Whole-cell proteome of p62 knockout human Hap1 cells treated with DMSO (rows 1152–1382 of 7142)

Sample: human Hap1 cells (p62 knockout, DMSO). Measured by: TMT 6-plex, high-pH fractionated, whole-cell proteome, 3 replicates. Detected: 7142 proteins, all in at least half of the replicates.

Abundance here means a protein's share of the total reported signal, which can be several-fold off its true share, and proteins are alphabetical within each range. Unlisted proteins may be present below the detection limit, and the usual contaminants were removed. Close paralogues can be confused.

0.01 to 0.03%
* ACAA2 (3-ketoacyl-CoA thiolase, mitochondrial)
* ACTR2 (Actin-related protein 2)
* AIMP1 (Aminoacyl tRNA synthase complex-interacting multifunctional protein 1)
* AKAP1 (A-kinase anchor protein 1, mitochondrial)
* ALDH9A1 (4-trimethylaminobutyraldehyde dehydrogenase)
* ARFGEF1 (Brefeldin A-inhibited guanine nucleotide-exchange protein 1)
* ARFIP1 (Arfaptin-1)
* ARHGAP35 (Rho GTPase-activating protein 35)
* ASNS (Asparagine synthetase [glutamine-hydrolyzing])
* ATP5PO (ATP synthase peripheral stalk subunit OSCP, mitochondrial)
* ATP6V1B2 (V-type proton ATPase subunit B, brain isoform)
* BCL2L13 (Bcl-2-like protein 13)
* BTF3L4 (Transcription factor BTF3 homolog 4)
* CALU (Calumenin)
* CAMK2D (Calcium/calmodulin-dependent protein kinase type II subunit delta)
* CAPZA1 (F-actin-capping protein subunit alpha-1)
* CARM1 (Histone-arginine methyltransferase CARM1)
* CAT (Catalase)
* CCDC12 (Coiled-coil domain-containing protein 12)
* CCDC86 (Coiled-coil domain-containing protein 86)
* CDC27 (Cell division cycle protein 27 homolog)
* CDC73 (Parafibromin)
* CDCA8 (Borealin)
* CHAMP1 (Chromosome alignment-maintaining phosphoprotein 1)
* CLIC1 (Chloride intracellular channel protein 1)
* CNN2 (Calponin-2)
* COA7 (Cytochrome c oxidase assembly factor 7)
* COBLL1 (Cordon-bleu protein-like 1)
* COMT (Catechol O-methyltransferase)
* COPS2 (COP9 signalosome complex subunit 2)
* CORO7 (Coronin-7)
* CPSF6 (Cleavage and polyadenylation specificity factor subunit 6)
* CSK (Tyrosine-protein kinase CSK)
* CSNK2A1/CSNK2A3 (Casein kinase II subunit alpha)
* CSTF2 (Cleavage stimulation factor subunit 2)
* CYB5R3 (NADH-cytochrome b5 reductase 3)
* CYC1 (Cytochrome c1, heme protein, mitochondrial)
* CYP51A1 (Lanosterol 14-alpha demethylase)
* DCLK1 (Serine/threonine-protein kinase DCLK1)
* DCTN2 (Dynactin subunit 2)
* DDX10 (Probable ATP-dependent RNA helicase DDX10)
* DHFR (Dihydrofolate reductase)
* DLD (Dihydrolipoyl dehydrogenase, mitochondrial)
* DNAJB11 (DnaJ homolog subfamily B member 11)
* DNAJC3 (DnaJ homolog subfamily C member 3)
* DNAJC9 (DnaJ homolog subfamily C member 9)
* DNTTIP2 (Deoxynucleotidyltransferase terminal-interacting protein 2)
* DPP3 (Dipeptidyl peptidase 3)
* DRG1 (Developmentally-regulated GTP-binding protein 1)
* DUT (Deoxyuridine 5'-triphosphate nucleotidohydrolase, mitochondrial)
* EDC4 (Enhancer of mRNA-decapping protein 4)
* EIF1 (Eukaryotic translation initiation factor 1)
* EMD (Emerin)
* EML4 (Echinoderm microtubule-associated protein-like 4)
* ESYT2 (Extended synaptotagmin-2)
* EWSR1 (RNA-binding protein EWS)
* FANCD2 (Fanconi anemia group D2 protein)
* FDFT1 (Squalene synthase)
* FKBP10 (Peptidyl-prolyl cis-trans isomerase FKBP10)
* FTO (Alpha-ketoglutarate-dependent dioxygenase FTO)
* GLS (Glutaminase kidney isoform, mitochondrial)
* GOLGA2 (Golgin subfamily A member 2)
* GOT1 (Aspartate aminotransferase, cytoplasmic)
* GPAT4 (Glycerol-3-phosphate acyltransferase 4)
* GPKOW (G-patch domain and KOW motifs-containing protein)
* GPX1 (Glutathione peroxidase 1)
* GSS (Glutathione synthetase)
* GTF2F2 (General transcription factor IIF subunit 2)
* HACD2 (Very-long-chain (3R)-3-hydroxyacyl-CoA dehydratase 2)
* HACD3 (Very-long-chain (3R)-3-hydroxyacyl-CoA dehydratase 3)
* HADH (Hydroxyacyl-coenzyme A dehydrogenase, mitochondrial)
* HBS1L (HBS1-like protein)
* HMGCR (3-hydroxy-3-methylglutaryl-coenzyme A reductase)
* HNRNPH3 (Heterogeneous nuclear ribonucleoprotein H3)
* HPRT1 (Hypoxanthine-guanine phosphoribosyltransferase)
* HSD17B11 (Estradiol 17-beta-dehydrogenase 11)
* IARS2 (Isoleucine--tRNA ligase, mitochondrial)
* IDH3A (Isocitrate dehydrogenase [NAD] subunit alpha, mitochondrial)
* IPO4 (Importin-4)
* IST1 (IST1 homolog)
* ITPR2 (Inositol 1,4,5-trisphosphate-gated calcium channel ITPR2)
* JAM3 (Junctional adhesion molecule C)
* JPT1 (Jupiter microtubule associated homolog 1)
* KIF2A (Kinesin-like protein KIF2A)
* KRI1 (Protein KRI1 homolog)
* LARP4 (La-related protein 4)
* LARP4B (La-related protein 4B)
* LAS1L (Ribosomal biogenesis protein LAS1L)
* LASP1 (LIM and SH3 domain protein 1)
* LIG1 (DNA ligase 1)
* LMO7 (LIM domain only protein 7)
* LRRFIP1 (Leucine-rich repeat flightless-interacting protein 1)
* LUC7L2 (Putative RNA-binding protein Luc7-like 2)
* LUZP1 (Leucine zipper protein 1)
* LYN (Tyrosine-protein kinase Lyn)
* MAGT1 (Dolichyl-diphosphooligosaccharide--protein glycosyltransferase subunit MAGT1)
* MAP1A (Microtubule-associated protein 1A)
* MARCKS (Myristoylated alanine-rich C-kinase substrate)
* ME1 (NADP-dependent malic enzyme)
* ME2 (NAD-dependent malic enzyme, mitochondrial)
* MESD (LRP chaperone MESD)
* MIA2 (Melanoma inhibitory activity protein 2)
* MIF (Macrophage migration inhibitory factor)
* MORF4L1 (Mortality factor 4-like protein 1)
* MRE11 (Double-strand break repair protein MRE11)
* MRPS27 (Small ribosomal subunit protein mS27)
* MRPS9 (Small ribosomal subunit protein uS9m)
* NAA50 (N-alpha-acetyltransferase 50)
* NCAPD3 (Condensin-2 complex subunit D3)
* NCBP1 (Nuclear cap-binding protein subunit 1)
* NELFE (Negative elongation factor E)
* NHERF1 (Na(+)/H(+) exchange regulatory cofactor NHE-RF1)
* NIT2 (Omega-amidase NIT2)
* NLN (Neurolysin, mitochondrial)
* NOL11 (Nucleolar protein 11)
* NOL6 (Nucleolar protein 6)
* NPLOC4 (Nuclear protein localization protein 4 homolog)
* NQO1 (NAD(P)H dehydrogenase [quinone] 1)
* NRDC (Nardilysin)
* NSD2 (Histone-lysine N-methyltransferase NSD2)
* NSRP1 (Nuclear speckle splicing regulatory protein 1)
* NUP107 (Nuclear pore complex protein Nup107)
* NUP160 (Nuclear pore complex protein Nup160)
* NUP54 (Nucleoporin p54)
* NXN (Nucleoredoxin)
* OAT (Ornithine aminotransferase, mitochondrial)
* OGDH (2-oxoglutarate dehydrogenase complex component E1)
* OGT (UDP-N-acetylglucosamine--peptide N-acetylglucosaminyltransferase 110 kDa subunit)
* P4HA1 (Prolyl 4-hydroxylase subunit alpha-1)
* PAFAH1B1 (Platelet-activating factor acetylhydrolase IB subunit beta)
* PCBP1 (Poly(rC)-binding protein 1)
* PCLAF (PCNA-associated factor)
* PCMT1 (Protein-L-isoaspartate(D-aspartate) O-methyltransferase)
* PEG10 (Retrotransposon-derived protein PEG10)
* PFDN2 (Prefoldin subunit 2)
* PIN1 (Peptidyl-prolyl cis-trans isomerase NIMA-interacting 1)
* PITRM1 (Presequence protease, mitochondrial)
* PLEKHA5 (Pleckstrin homology domain-containing family A member 5)
* PLIN3 (Perilipin-3)
* PLK1 (Serine/threonine-protein kinase PLK1)
* POLD3 (DNA polymerase delta subunit 3)
* POM121C (Nuclear envelope pore membrane protein POM 121C)
* PPIG (Peptidyl-prolyl cis-trans isomerase G)
* PPME1 (Protein phosphatase methylesterase 1)
* PPP2R5D (Serine/threonine-protein phosphatase 2A 56 kDa regulatory subunit delta isoform)
* PPP4R3A (Serine/threonine-protein phosphatase 4 regulatory subunit 3A)
* PRDX3 (Thioredoxin-dependent peroxide reductase, mitochondrial)
* PRKAR1A (cAMP-dependent protein kinase type I-alpha regulatory subunit)
* PRMT3 (Protein arginine N-methyltransferase 3)
* PRP4K (Serine/threonine-protein kinase PRP4 homolog)
* PSMD13 (26S proteasome non-ATPase regulatory subunit 13)
* PSMD14 (26S proteasome non-ATPase regulatory subunit 14)
* PSMD8 (26S proteasome non-ATPase regulatory subunit 8)
* PTPN11 (Tyrosine-protein phosphatase non-receptor type 11)
* PTPRF (Receptor-type tyrosine-protein phosphatase F)
* RAB3GAP2 (Rab3 GTPase-activating protein non-catalytic subunit)
* RABEP1 (Rab GTPase-binding effector protein 1)
* RALA (Ras-related protein Ral-A)
* RAP1GDS1 (Rap1 GTPase-GDP dissociation stimulator 1)
* RBBP4 (Histone-binding protein RBBP4)
* RBM17 (Splicing factor 45)
* RBM22 (Pre-mRNA-splicing factor RBM22)
* RBM26 (RNA-binding protein 26)
* RBM4 (RNA-binding protein 4)
* RECQL (ATP-dependent DNA helicase Q1)
* RNPEP (Aminopeptidase B)
* RPL31 (Large ribosomal subunit protein eL31)
* RPL36A (Large ribosomal subunit protein eL42)
* RPL37A (Large ribosomal subunit protein eL43)
* RPS15A (Small ribosomal subunit protein uS8)
* RPS16 (Small ribosomal subunit protein uS9)
* RPS21 (Small ribosomal subunit protein eS21)
* RRP1 (Ribosomal RNA processing protein 1 homolog A)
* RTF1 (RNA polymerase-associated protein RTF1 homolog)
* SEC22B (Vesicle-trafficking protein SEC22b)
* SEC23IP (SEC23-interacting protein)
* SEC61A1 (Protein transport protein Sec61 subunit alpha isoform 1)
* SEC62 (Translocation protein SEC62)
* SGPL1 (Sphingosine-1-phosphate lyase 1)
* SH3BGRL (Adapter SH3BGRL)
* SLC12A2 (Solute carrier family 12 member 2)
* SLC1A5 (Neutral amino acid transporter B(0))
* SLC25A12 (Electrogenic aspartate/glutamate antiporter SLC25A12, mitochondrial)
* SMARCE1 (SWI/SNF-related matrix-associated actin-dependent regulator of chromatin subfamily E member 1)
* SMNDC1 (Survival of motor neuron-related-splicing factor 30)
* SNAP23 (Synaptosomal-associated protein 23)
* SNRPA (U1 small nuclear ribonucleoprotein A)
* SNX5 (Sorting nexin-5)
* SOX2 (Transcription factor SOX-2)
* SPAG5 (Sperm-associated antigen 5)
* SRP14 (Signal recognition particle 14 kDa protein)
* SRPRB (Signal recognition particle receptor subunit beta)
* STX5 (Syntaxin-5)
* SUB1 (Activated RNA polymerase II transcriptional coactivator p15)
* TARDBP (TAR DNA-binding protein 43)
* TBCB (Tubulin-folding cofactor B)
* TEX10 (Testis-expressed protein 10)
* THYN1 (Thymocyte nuclear protein 1)
* TIMELESS (Protein timeless homolog)
* TIMM13 (Mitochondrial import inner membrane translocase subunit Tim13)
* TLN2 (Talin-2)
* TMED9 (Transmembrane emp24 domain-containing protein 9)
* TMEM33 (Transmembrane protein 33)
* TMEM43 (Transmembrane protein 43)
* TOMM22 (Mitochondrial import receptor subunit TOM22 homolog)
* TOMM34 (Mitochondrial import receptor subunit TOM34)
* TOR1AIP2 (Torsin-1A-interacting protein 2)
* TP53BP1 (TP53-binding protein 1)
* TPD52L2 (Tumor protein D54)
* TRIR (Telomerase RNA component interacting RNase)
* TSR1 (Pre-rRNA-processing protein TSR1 homolog)
* UACA (Uveal autoantigen with coiled-coil domains and ankyrin repeats)
* UBE3A (Ubiquitin-protein ligase E3A)
* UFL1 (E3 UFM1-protein ligase 1)
* UGGT1 (UDP-glucose:glycoprotein glucosyltransferase 1)
* UMPS (Uridine 5'-monophosphate synthase)
* USP24 (Ubiquitin carboxyl-terminal hydrolase 24)
* UTP11 (Probable U3 small nucleolar RNA-associated protein 11)
* UTP6 (U3 small nucleolar RNA-associated protein 6 homolog)
* VPS26A (Vacuolar protein sorting-associated protein 26A)
* WAPL (Wings apart-like protein homolog)
* WDR3 (WD repeat-containing protein 3)
* WDR44 (WD repeat-containing protein 44)
* WDR5 (WD repeat-containing protein 5)
* WDR75 (WD repeat-containing protein 75)
* WIZ (Protein Wiz)
* XAB2 (Pre-mRNA-splicing factor SYF1)
* XPC (DNA repair protein complementing XP-C cells)
* YWHAB (14-3-3 protein beta/alpha)
* ZC3H18 (Zinc finger CCCH domain-containing protein 18)
* ZCCHC8 (Zinc finger CCHC domain-containing protein 8)